Protein abundance in wild-type Klebsiella pneumoniae at early stationary phase [1-418 of 2511]

Wild-type Klebsiella pneumoniae was grown in LB broth to early stationary phase, and whole-cell lysates were analysed by label-free data-independent mass spectrometry. The strain is the type strain DSM30104, but proteins were identified against the reference proteome of strain HS11286, so proteins specific to the type strain may be missed.

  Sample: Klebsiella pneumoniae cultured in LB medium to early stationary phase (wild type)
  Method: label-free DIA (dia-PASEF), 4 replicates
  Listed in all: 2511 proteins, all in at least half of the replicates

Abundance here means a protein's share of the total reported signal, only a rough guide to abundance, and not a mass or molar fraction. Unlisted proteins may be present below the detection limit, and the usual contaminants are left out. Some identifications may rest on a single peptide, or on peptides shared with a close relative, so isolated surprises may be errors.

Large ribosomal subunit protein bL34 (rpmH): 15000 ppm; Small ribosomal subunit protein uS17 (rpsQ): 13000 ppm; Small ribosomal subunit protein uS15 (rpsO): 13000 ppm; Large ribosomal subunit protein uL30 (rpmD): 11000 ppm; Small ribosomal subunit protein uS3 (rpsC): 11000 ppm; Acyl carrier protein (acpP): 10000 ppm; Outer membrane protein A (ompA): 10000 ppm; Aldehyde-alcohol dehydrogenase (KPHS_31950): 9500 ppm.
Large ribosomal subunit protein uL13 (rplM): 9300 ppm; Glyceraldehyde-3-phosphate dehydrogenase (KPHS_20800): 9300 ppm; Small ribosomal subunit protein uS9 (rpsI): 8400 ppm; Elongation factor Tu (tuf): 7900 ppm; Small ribosomal subunit protein bS18 (rpsR): 7900 ppm; DNA-directed RNA polymerase subunit alpha (rpoA): 7400 ppm; Large ribosomal subunit protein uL1 (rplA): 7000 ppm; Small ribosomal subunit protein uS5 (rpsE): 6800 ppm.
Cytochrome d terminal oxidase, polypeptide subunit I (KPHS_15740): 6200 ppm; Large ribosomal subunit protein uL22 (rplV): 6200 ppm; Large ribosomal subunit protein bL19 (rplS): 6100 ppm; Small ribosomal subunit protein uS4 (rpsD): 6100 ppm; 2,3-bisphosphoglycerate-dependent phosphoglycerate mutase (gpmA): 6100 ppm; DNA-directed RNA polymerase subunit beta' (rpoC): 6000 ppm; Elongation factor G (fusA): 6000 ppm; Large ribosomal subunit protein bL33 (rpmG): 5900 ppm.
Enolase (eno): 5600 ppm; Large ribosomal subunit protein uL2 (rplB): 5500 ppm; UTP--glucose-1-phosphate uridylyltransferase (KPHS_31990): 5100 ppm; Stationary-phase-induced ribosome-associated protein (KPHS_28120): 5000 ppm; Large ribosomal subunit protein uL24 (rplX): 4800 ppm; Large ribosomal subunit protein uL15 (rplO): 4600 ppm; SIS domain-containing protein (KPHS_24620): 4500 ppm; Elongation factor P (efp): 4400 ppm.
Large ribosomal subunit protein uL4 (rplD): 4300 ppm; Glyceraldehyde-3-phosphate dehydrogenase (KPHS_26520): 4100 ppm; Small ribosomal subunit protein uS13 (rpsM): 4100 ppm; Large ribosomal subunit protein uL14 (rplN): 3900 ppm; Glucose-specific PTS system component (KPHS_38320): 3800 ppm; Formate acetyltransferase (KPHS_18110): 3700 ppm; Large ribosomal subunit protein uL5 (rplE): 3700 ppm; 3-oxoacyl-[acyl-carrier-protein] synthase 1 (KPHS_37820): 3600 ppm.
Small ribosomal subunit protein bS16 (rpsP): 3600 ppm; Energy-dependent translational throttle protein EttA (ettA): 3600 ppm; Glycerol dehydrogenase (KPHS_46250): 3500 ppm; Large ribosomal subunit protein uL11 (rplK): 3500 ppm; Transketolase (KPHS_44230): 3500 ppm; Chaperonin GroEL (groEL): 3500 ppm; Large ribosomal subunit protein uL18 (rplR): 3400 ppm; Chaperone protein DnaK (dnaK): 3400 ppm.
Co-chaperonin GroES (groES): 3300 ppm; Citrate synthase (KPHS_15630): 3100 ppm; Large ribosomal subunit protein bL25 (rplY): 3100 ppm; Small ribosomal subunit protein bS6 (rpsF): 3100 ppm; Large ribosomal subunit protein bL28 (KPHS_51400): 3100 ppm; Lysine decarboxylase 1 (KPHS_13090): 3100 ppm; Glycerol kinase (glpK): 3100 ppm; Succinate--CoA ligase (sucC): 3100 ppm.
L-serine dehydratase (KPHS_42170): 3100 ppm; Lipoprotein (KPHS_40970): 3000 ppm; Small ribosomal subunit protein uS10 (rpsJ): 3000 ppm; Cytochrome d terminal oxidase polypeptide subunit II (KPHS_15750): 3000 ppm; Large ribosomal subunit protein bL12 (rplL): 3000 ppm; Probable transcriptional regulatory protein KPHS_33990 (KPHS_33990): 2900 ppm; Transaldolase (tal): 2900 ppm; Small ribosomal subunit protein uS2 (rpsB): 2800 ppm.
Trigger factor (tig): 2800 ppm; Large ribosomal subunit protein uL10 (rplJ): 2800 ppm; Lavin-dependent oxidoreductase (KPHS_30930): 2800 ppm; oxoglutarate dehydrogenase (succinyl-transferring) (KPHS_15690): 2700 ppm; DNA-directed RNA polymerase subunit beta (rpoB): 2700 ppm; Large ribosomal subunit protein uL6 (rplF): 2600 ppm; Phosphoenolpyruvate carboxykinase (ATP) (pckA): 2600 ppm; ATP synthase subunit delta (atpH): 2600 ppm.
Nucleoside diphosphate kinase (ndk): 2600 ppm; NADH-quinone oxidoreductase (KPHS_37400): 2600 ppm; Urocanase (KPHS_16220): 2500 ppm; Large ribosomal subunit protein bL17 (rplQ): 2500 ppm; Biosynthetic arginine decarboxylase (speA): 2400 ppm; DUF883 domain-containing protein (KPHS_46590): 2400 ppm; Inositol 2-dehydrogenase (iolG): 2300 ppm; Phosphoenolpyruvate synthase (KPHS_31520): 2300 ppm.
Ethanolamine utilization protein (KPHS_38520): 2300 ppm; Succinate--CoA ligase (sucD): 2300 ppm; ATP-dependent protease subunit HslV (hslV): 2300 ppm; Aconitate hydratase B (KPHS_08450): 2300 ppm; ATP-dependent 6-phosphofructokinase (pfkA): 2300 ppm; Peptide deformylase (def): 2300 ppm; Sodium/proline symporter (KPHS_19190): 2200 ppm; Translation initiation factor IF-2 (infB): 2200 ppm.
Bifunctional protein PutA (KPHS_19180): 2200 ppm; 2,3,4,5-tetrahydropyridine-2,6-dicarboxylate N-succinyltransferase (dapD): 2200 ppm; Methionine aminopeptidase (map): 2200 ppm; Protein GrpE (grpE): 2200 ppm; DNA-binding protein HU-beta (KPHS_11440): 2200 ppm; Delta-aminolevulinic acid dehydratase (KPHS_10540): 2100 ppm; Glutamate--tRNA ligase (gltX): 2100 ppm; Uncharacterized protein (KPHS_04730): 2100 ppm.
Aspartate--tRNA ligase (aspS): 2100 ppm; Acetyltransferase component of pyruvate dehydrogenase complex (KPHS_08390): 2100 ppm; Phosphate acetyltransferase (KPHS_37550): 2100 ppm; Outer membrane channel protein (KPHS_45760): 2100 ppm; Fructose-bisphosphate aldolase (KPHS_44200): 2100 ppm; Peptidase M23 domain-containing protein (KPHS_51170): 2000 ppm; Pyruvate dehydrogenase E1 component (KPHS_08380): 2000 ppm; ATP synthase subunit alpha (atpA): 2000 ppm.
Aspartate--ammonia ligase (asnA): 2000 ppm; Transcriptional regulator SlyA (KPHS_29610): 2000 ppm; alcohol dehydrogenase (KPHS_28230): 2000 ppm; Small ribosomal subunit protein bS21 (rpsU): 2000 ppm; Histidine ammonia-lyase (hutH): 2000 ppm; Small ribosomal subunit protein uS14 (rpsN): 2000 ppm; Elongation factor Ts (tsf): 2000 ppm; Large ribosomal subunit protein uL29 (rpmC): 2000 ppm.
3-oxoacyl-[acyl-carrier-protein] reductase (KPHS_19700): 1900 ppm; Protein TonB (KPHS_31780): 1900 ppm; Ferritin (KPHS_34260): 1900 ppm; Pyruvate kinase (KPHS_33900): 1900 ppm; Malate dehydrogenase (mdh): 1900 ppm; Small ribosomal subunit protein uS7 (rpsG): 1800 ppm; K+-transporting ATPase (KPHS_51550): 1800 ppm; Proline aminopeptidase P II (KPHS_44090): 1800 ppm.
ATP synthase gamma chain (atpG): 1800 ppm; Phenylalanine--tRNA ligase alpha subunit (pheS): 1800 ppm; Beta sliding clamp (KPHS_52770): 1800 ppm; Carbamoyl phosphate synthase large chain (carB): 1800 ppm; Pyruvate kinase (KPHS_31180): 1800 ppm; Major outer membrane lipoprotein Lpp (lpp): 1800 ppm; NADH-quinone oxidoreductase subunit (KPHS_37450): 1700 ppm; 50S ribosomal protein L3 (KPHS_48690): 1700 ppm.
Glutaredoxin (KPHS_29730): 1700 ppm; RNA polymerase sigma factor RpoD (rpoD): 1700 ppm; Transcriptional regulator Cbl (KPHS_34580): 1600 ppm; Glutamate dehydrogenase (KPHS_23930): 1600 ppm; Catabolite repressor/activator (KPHS_08000): 1600 ppm; Purine nucleoside phosphorylase DeoD-type (deoD): 1600 ppm; RNA chaperone ProQ (proQ): 1600 ppm; Fructose-bisphosphate aldolase (KPHS_36090): 1600 ppm.
Alkyl hydroperoxide reductase C (KPHS_10930): 1600 ppm; Lipoprotein (KPHS_34410): 1600 ppm; Large ribosomal subunit protein bL32 (rpmF): 1500 ppm; Signal recognition particle protein (ffh): 1500 ppm; Universal stress protein E (KPHS_24360): 1500 ppm; Dihydrolipoyllysine-residue succinyltransferase component of 2-oxoglutarate dehydrogenase complex (KPHS_15700): 1500 ppm; DNA-binding transcriptional activator OsmE (KPHS_21270): 1500 ppm; Cysteine synthase (KPHS_38280): 1500 ppm.
Ribose-phosphate pyrophosphokinase (prs): 1500 ppm; Phosphatidylserine decarboxylase proenzyme (psd): 1500 ppm; Oxidative stress defense protein (KPHS_44160): 1500 ppm; mannose-6-phosphate isomerase (KPHS_24190): 1400 ppm; 6-phosphogluconate dehydrogenase, decarboxylating (KPHS_35590): 1400 ppm; Small ribosomal subunit protein bS20 (KPHS_07290): 1400 ppm; Elongation factor P-like protein (KPHS_36690): 1400 ppm; Threonine--tRNA ligase (thrS): 1400 ppm.
DNA gyrase subunit A (gyrA): 1400 ppm; L-lactate dehydrogenase (lldD): 1400 ppm; OsmC/Ohr family protein (KPHS_48930): 1400 ppm; Aminomethyltransferase (gcvT): 1400 ppm; Sigma-54 modulation protein (KPHS_39890): 1400 ppm; 2-iminobutanoate/2-iminopropanoate deaminase (KPHS_05020): 1400 ppm; PTS system mannose-specific EIIAB component (KPHS_33470): 1300 ppm; Small ribosomal subunit protein uS8 (rpsH): 1300 ppm.
Protein yciN (KPHS_21730): 1300 ppm; Ferric uptake regulation protein (fur): 1300 ppm; ATP-dependent protease ATPase subunit HslU (hslU): 1300 ppm; Transketolase (KPHS_38690): 1300 ppm; Selenide, water dikinase (selD): 1300 ppm; Alkyl hydroperoxide reductase subunit F (KPHS_14890): 1300 ppm; Integration host factor subunit beta (ihfB): 1300 ppm; Aldehyde dehydrogenase (KPHS_06180): 1300 ppm.
Tyrosine--tRNA ligase (tyrS): 1300 ppm; Phosphoenolpyruvate-protein phosphotransferase (KPHS_38310): 1300 ppm; 6,7-dimethyl-8-ribityllumazine synthase (ribH): 1300 ppm; Serine transporter (KPHS_42160): 1300 ppm; L-threonine 3-dehydrogenase (tdh): 1300 ppm; Alkyl hydroperoxide reductase C (KPHS_14880): 1300 ppm; Fumarate reductase flavoprotein subunit (KPHS_04000): 1300 ppm; PrkA AAA domain-containing protein (KPHS_20760): 1300 ppm.
Autonomous glycyl radical cofactor (grcA): 1300 ppm; Aldo/keto reductase (KPHS_13420): 1200 ppm; Putative NAD(P)H nitroreductase (KPHS_20970): 1200 ppm; Dihydroxyacetone kinase ADP-binding subunit (KPHS_46280): 1200 ppm; Adenylosuccinate synthetase (purA): 1200 ppm; 30S ribosomal protein S1 (KPHS_18180): 1200 ppm; Phosphoglycerate kinase (pgk): 1200 ppm; NADH-quinone oxidoreductase subunit F (KPHS_37410): 1200 ppm.
Membrane-bound lytic murein transglycosylase A (KPHS_42450): 1200 ppm; Integration host factor subunit alpha (ihfA): 1200 ppm; Lysine--tRNA ligase (lysS): 1200 ppm; Glucans biosynthesis protein G (mdoG): 1200 ppm; ribonucleoside-diphosphate reductase (KPHS_37090): 1200 ppm; Dihydropteridine reductase/oxygen-insensitive NAD(P)H nitroreductase (KPHS_13850): 1200 ppm; UPF0438 protein YifE (KPHS_01110): 1200 ppm; Glutamine--tRNA ligase (glnS): 1200 ppm.
Aminotransferase (KPHS_18360): 1200 ppm; Isocitrate dehydrogenase (KPHS_20210): 1200 ppm; 4-hydroxy-tetrahydrodipicolinate synthase (dapA): 1200 ppm; Nitrogen regulatory protein P-II (KPHS_39490): 1200 ppm; Small ribosomal subunit protein uS19 (rpsS): 1100 ppm; Quinone-dependent D-lactate dehydrogenase (dld): 1100 ppm; Oxidoreductase (KPHS_11210): 1100 ppm; NAD(P)-binding dehydrogenase (KPHS_46480): 1100 ppm.
Ribonuclease PH (rph): 1100 ppm; Alanine--tRNA ligase (alaS): 1100 ppm; Magnesium and cobalt efflux protein CorC (KPHS_15230): 1100 ppm; Outer membrane lipoprotein (KPHS_29580): 1100 ppm; Serine--tRNA ligase (serS): 1100 ppm; Lon protease (lon): 1100 ppm; Phenylalanine--tRNA ligase beta subunit (pheT): 1100 ppm; Dihydroxyacetone kinase (KPHS_46300): 1100 ppm.
Formate dehydrogenase-O alpha subunit (KPHS_00410): 1100 ppm; Beta-hexosaminidase (nagZ): 1100 ppm; Transcription termination factor Rho (rho): 1100 ppm; Inosine-5'-monophosphate dehydrogenase (KPHS_39090): 1100 ppm; ATP synthase subunit beta (atpD): 1100 ppm; Succinate dehydrogenase flavoprotein subunit (KPHS_15660): 1100 ppm; Polyribonucleotide nucleotidyltransferase (pnp): 1100 ppm; Inositol-5-monophosphate dehydrogenase (KPHS_39080): 1100 ppm.
Pyrimidine/purine nucleoside phosphorylase (ppnP): 1100 ppm; Chaperone protein Skp (KPHS_09250): 1100 ppm; DNA topoisomerase 1 (topA): 1100 ppm; NAD(P)H-dependent xylose reductase (KPHS_11110): 1100 ppm; Uracil phosphoribosyltransferase (upp): 1100 ppm; Aconitate hydratase (KPHS_21790): 1000 ppm; Cell division topological specificity factor (minE): 1000 ppm; DNA-binding protein (KPHS_31980): 1000 ppm.
Transcription termination/antitermination protein NusA (nusA): 1000 ppm; Glutamine synthetase (KPHS_00270): 1000 ppm; Malic enzyme (KPHS_38670): 1000 ppm; Phosphopentomutase (deoB): 980 ppm; Glucose-1-phosphate adenylyltransferase (glgC): 980 ppm; Glycine dehydrogenase (decarboxylating) (gcvP): 970 ppm; dihydroorotase (KPHS_19510): 970 ppm; Two-component response regulator (KPHS_07090): 970 ppm.
3-hydroxy-5-phosphonooxypentane-2,4-dione thiolase (lsrF): 970 ppm; Large ribosomal subunit protein uL16 (rplP): 960 ppm; 3-ketoacyl-CoA thiolase (fadI): 950 ppm; Esterase FrsA (frsA): 950 ppm; AMP nucleosidase (amn): 950 ppm; Acetyl-coenzyme A carboxylase carboxyl transferase subunit alpha (accA): 950 ppm; Uronate isomerase (uxaC): 930 ppm; tRNA-2-methylthio-N(6)-dimethylallyladenosine synthase (miaB): 920 ppm.
Translation initiation factor 3 C-terminal domain-containing protein (KPHS_31710): 920 ppm; Detox protein (KPHS_38610): 920 ppm; Acetyl-coenzyme A synthetase (acs): 910 ppm; AMP nucleosidase (KPHS_42150): 910 ppm; Cytoplasmic protein (KPHS_51050): 900 ppm; Aldehyde dehydrogenase (KPHS_05230): 900 ppm; Competence damage-inducible protein A (KPHS_25120): 900 ppm; GTP cyclohydrolase-2 (ribA): 890 ppm.
urocanate hydratase (KPHS_16210): 880 ppm; ABC transporter ATP-binding protein YbbL (KPHS_12160): 880 ppm; Argininosuccinate synthase (argG): 870 ppm; TraT complement resistance protein (KPHS_p200740): 870 ppm; Prophage tail length determinator (KPHS_40410): 870 ppm; Mannitol dehydrogenase (KPHS_24990): 860 ppm; Dihydroxyacetone kinase subunit DhaK (KPHS_46270): 860 ppm; Thioredoxin (KPHS_01290): 860 ppm.
Peptide chain release factor 3 (prfC): 850 ppm; Fructose-1,6-bisphosphatase class 1 (fbp): 850 ppm; Ribonuclease E (rne): 850 ppm; phosphoenolpyruvate--glycerone phosphotransferase (KPHS_46290): 850 ppm; IclR family transcriptional regulator (KPHS_33590): 850 ppm; Thioredoxin/glutathione peroxidase BtuE (btuE): 840 ppm; Lipoyl synthase (lipA): 840 ppm; Hyperosmotically inducible periplasmic protein (KPHS_06850): 830 ppm.
Ethanolamine ammonia-lyase small subunit (eutC): 830 ppm; Aspartate ammonia-lyase (KPHS_03740): 830 ppm; Universal stress protein (KPHS_34120): 830 ppm; Imidazolonepropionase (hutI): 820 ppm; Glutamine--fructose-6-phosphate aminotransferase [isomerizing] (glmS): 820 ppm; Transcriptional regulator CysB (KPHS_21760): 820 ppm; UPF0265 protein KPHS_35250 (KPHS_35250): 810 ppm; Proline/glycine betaine transporter (KPHS_03460): 810 ppm.
DNA polymerase III subunit gamma/tau (dnaX): 810 ppm; 1,3-propanediol oxidoreductase (KPHS_46210): 810 ppm; Acetyl-coenzyme A carboxylase carboxyl transferase subunit beta (accD): 810 ppm; Chromosome partition protein MukB (mukB): 800 ppm; PTS enzyme IIC, mannose-specific (KPHS_33480): 800 ppm; 5-dehydro-2-deoxygluconokinase (KPHS_05260): 800 ppm; 50S ribosomal protein L31 (KPHS_00840): 800 ppm; Glutamine ABC transporter ATP-binding protein (KPHS_16700): 800 ppm.
Mannitol-1-phosphate 5-dehydrogenase (mtlD): 800 ppm; Glucans biosynthesis protein D (mdoD): 790 ppm; Mannonate dehydratase (uxuA): 790 ppm; nicotinate-nucleotide diphosphorylase (carboxylating) (KPHS_08300): 780 ppm; Outer membrane protein assembly factor BamD (bamD): 780 ppm; Peptidase PmbA (KPHS_04750): 770 ppm; Sensory histidine kinase/phosphatase NtrB (KPHS_00260): 770 ppm; 2-C-methyl-D-erythritol 2,4-cyclodiphosphate synthase (ispF): 770 ppm.
Trifunctional transcriptional regulator/proline dehydrogenase/pyrroline-5-carboxylate dehydrogenase (KPHS_19170): 770 ppm; Oxidoreductase, NAD(P)-linked (KPHS_29670): 770 ppm; Elongation factor 4 (lepA): 770 ppm; 2-hydroxy-3-oxopropionate reductase (garR): 760 ppm; Chaperone protein ClpB (clpB): 760 ppm; DNA-binding protein (KPHS_40700): 750 ppm; DUF945 domain-containing protein (KPHS_24180): 750 ppm; 4-hydroxy-3-methylbut-2-en-1-yl diphosphate synthase (flavodoxin) (ispG): 750 ppm.
Tetrapyrrole methylase domain-containing protein (KPHS_42560): 740 ppm; 2-dehydro-3-deoxyphosphooctonate aldolase (kdsA): 730 ppm; Lipopolysaccharide export system ATP-binding protein LptB (KPHS_47500): 730 ppm; Glutamate/aspartate periplasmic binding protein (KPHS_15210): 730 ppm; Malonyl CoA-acyl carrier protein transacylase (KPHS_19690): 730 ppm; Glutathione S-transferase (KPHS_37580): 730 ppm; Arsenate reductase (KPHS_38900): 730 ppm; Glycine--tRNA ligase beta subunit (glyS): 730 ppm.
Fumarate hydratase class I (KPHS_24200): 730 ppm; Outer membrane protein W (KPHS_21480): 720 ppm; DUF2076 domain-containing protein (KPHS_10690): 710 ppm; Triosephosphate isomerase (tpiA): 710 ppm; N-acetylmuramoyl-L-alanine amidase (KPHS_42880): 710 ppm; thioredoxin-dependent peroxiredoxin (KPHS_38860): 710 ppm; DNA-binding dual transcriptional regulator OmpR (KPHS_49270): 710 ppm; Protein translocase subunit SecY (secY): 710 ppm.
Cysteine desulfurase IscS (iscS): 710 ppm; Sulfurtransferase (KPHS_39230): 700 ppm; Periplasmic protein (KPHS_46950): 700 ppm; Arginine repressor (argR): 700 ppm; 2-amino-3-ketobutyrate coenzyme A ligase (kbl): 700 ppm; FAD assembly factor SdhE (KPHS_43930): 700 ppm; nitrate reductase (quinone) (KPHS_32090): 690 ppm; Periplasmic binding protein/LacI transcriptional regulator (KPHS_27470): 690 ppm.
Large ribosomal subunit protein bL9 (rplI): 690 ppm; Glycerol-3-phosphate dehydrogenase (KPHS_49440): 680 ppm; 4-hydroxy-tetrahydrodipicolinate reductase (dapB): 680 ppm; ATP-dependent RNA helicase SrmB (srmB): 670 ppm; Ribosome-recycling factor (frr): 670 ppm; Small ribosomal subunit protein uS12 (rpsL): 670 ppm; Inorganic triphosphatase (KPHS_45870): 670 ppm; Carbon storage regulator (KPHS_40990): 670 ppm.
Protein translocase subunit SecA (secA): 670 ppm; Lactoylglutathione lyase (KPHS_29710): 660 ppm; UvrABC system protein B (uvrB): 660 ppm; Uroporphyrinogen decarboxylase (hemE): 660 ppm; Plasmid partition protein B (KPHS_p201580): 660 ppm; Iron-sulfur cluster insertion protein ErpA (erpA): 660 ppm; Superoxide dismutase (KPHS_29760): 660 ppm; Phosphoglycolate phosphatase (gph): 650 ppm.
DNA gyrase subunit B (gyrB): 650 ppm; LexA repressor (lexA): 650 ppm; Negative modulator of initiation of replication (seqA): 650 ppm; UDP-glucose 6-dehydrogenase (KPHS_35540): 650 ppm; Lipoprotein YajG (KPHS_11360): 650 ppm; Cysteine--tRNA ligase (cysS): 650 ppm; D-galactose/methyl-galactoside binding periplasmic protein MglB (KPHS_36510): 640 ppm; Large ribosomal subunit protein uL23 (rplW): 640 ppm.
Glycine cleavage system H protein (gcvH): 630 ppm; Maltose-6'-phosphate glucosidase (KPHS_52580): 630 ppm; Trehalase 6-P hydrolase (KPHS_04980): 630 ppm; S-adenosylmethionine synthase (metK): 630 ppm; Pyruvate formate-lyase-activating enzyme (KPHS_18100): 620 ppm; Periplasmic binding protein/LacI transcriptional regulator (KPHS_14680): 610 ppm; DNA ligase (ligA): 610 ppm; Catalase (KPHS_21360): 610 ppm.
NAD(P)-binding virulence factor (KPHS_19570): 610 ppm; Biotin carboxyl carrier protein of acetyl-CoA carboxylase (KPHS_47960): 600 ppm; Galactokinase (galK): 600 ppm; Methylglyoxal synthase (mgsA): 600 ppm; Cell division protein ZapB (zapB): 600 ppm; ATP synthase subunit b (atpF): 600 ppm; 3-methyl-2-oxobutanoate hydroxymethyltransferase (panB): 600 ppm; Protein translocase subunit SecD (secD): 600 ppm.
Ferrichrome outer membrane transporter (KPHS_08990): 600 ppm; Galactarate dehydratase (L-threo-forming) (garD): 590 ppm; Ribose-5-phosphate isomerase A (rpiA): 590 ppm; 5-keto-4-deoxy-D-glucarate aldolase (garL): 590 ppm; Cytoskeleton protein RodZ (rodZ): 590 ppm; Proline--tRNA ligase (proS): 590 ppm; Oligopeptide ABC transporter periplasmic substrate-binding protein (KPHS_31910): 580 ppm; Thioredoxin reductase (KPHS_17980): 580 ppm.
Ubiquinone biosynthesis accessory factor UbiK (ubiK): 580 ppm; Isoleucine--tRNA ligase (ileS): 580 ppm; 2,3-bisphosphoglycerate-independent phosphoglycerate mutase (gpmI): 580 ppm; ABC-type dipeptide transporter (KPHS_50550): 580 ppm; Formimidoylglutamase (hutG): 580 ppm; 3-deoxy-manno-octulosonate cytidylyltransferase (kdsB): 570 ppm; Glucosamine-fructose-6-phosphate aminotransferase (KPHS_06600): 570 ppm; asparagine synthase (glutamine-hydrolyzing) (KPHS_15280): 570 ppm.
Universal stress protein (KPHS_50150): 570 ppm; Ribonucleoside-diphosphate reductase (KPHS_37080): 570 ppm; DNA-binding protein HU-alpha (KPHS_02190): 570 ppm; Protease (KPHS_35920): 570 ppm; Cysteine hydrolase (KPHS_19290): 560 ppm; Uridylate kinase (pyrH): 560 ppm; Nicotinate-nucleotide--dimethylbenzimidazole phosphoribosyltransferase (cobT): 560 ppm; Lipoprotein (KPHS_17750): 560 ppm.
Pyruvate dehydrogenase [ubiquinone] (poxB): 560 ppm; ATP-dependent helicase (KPHS_23840): 560 ppm; 23S rRNA (guanosine-2'-O-)-methyltransferase RlmB (rlmB): 560 ppm; N-acetylglucosamine-6-phosphate deacetylase (KPHS_15310): 560 ppm; Acyl-[acyl-carrier-protein]--UDP-N-acetylglucosamine O-acyltransferase (lpxA): 560 ppm; Threonine dehydratase (KPHS_33020): 550 ppm; Glyceraldehyde-3-phosphate dehydrogenase (KPHS_24060): 550 ppm; Ubiquinol oxidase subunit 2 (KPHS_11340): 540 ppm.
Arginine--tRNA ligase (argS): 540 ppm; Enoyl-[acyl-carrier-protein] reductase (KPHS_21940): 540 ppm; Thermostable carboxypeptidase 1 (KPHS_24820): 540 ppm; 6-phosphogluconolactonase (pgl): 540 ppm; ATP synthase epsilon chain (atpC): 530 ppm; Transcription elongation factor GreA (greA): 530 ppm; Oxidoreductase protein (KPHS_09890): 530 ppm; Chaperone protein HtpG (htpG): 530 ppm.
Inositol-1-monophosphatase (KPHS_39360): 530 ppm; Glutamate-1-semialdehyde 2,1-aminomutase (hemL): 530 ppm; ATP-binding protein of glutamate/aspartate transport system (KPHS_15180): 530 ppm; Cold shock-like protein CspD (KPHS_17910): 530 ppm; Valine--tRNA ligase (valS): 530 ppm; Homocysteine methyltransferase (KPHS_10480): 530 ppm; Ion-translocating oxidoreductase complex subunit E (rnfE): 520 ppm; 4-hydroxy-4-methyl-2-oxoglutarate aldolase (KPHS_00760): 520 ppm.
Aspartate 1-decarboxylase (panD): 520 ppm; UPF0304 protein KPHS_37520 (KPHS_37520): 520 ppm; ATP-dependent zinc metalloprotease FtsH (ftsH): 520 ppm; Universal stress protein (KPHS_25000): 510 ppm; Cystathionine beta-lyase (KPHS_45550): 510 ppm; CoA-binding protein (KPHS_18720): 510 ppm; NAD(P) transhydrogenase subunit beta (KPHS_24340): 510 ppm; 3',5'-cyclic adenosine monophosphate phosphodiesterase CpdA (cpdA): 510 ppm.
Anaerobic dimethyl sulfoxide reductase subunit A (KPHS_18050): 500 ppm; KHG/KDPG aldolase (KPHS_33830): 500 ppm.

Ribosomal proteins, elongation factor Tu, outer membrane protein A and glycolytic enzymes such as glyceraldehyde-3-phosphate dehydrogenase and enolase lead the list, as expected for a growing Gram-negative bacterium. Aldehyde-alcohol dehydrogenase and formate acetyltransferase also rank high. Values are percentage shares of the total signal, not absolute amounts.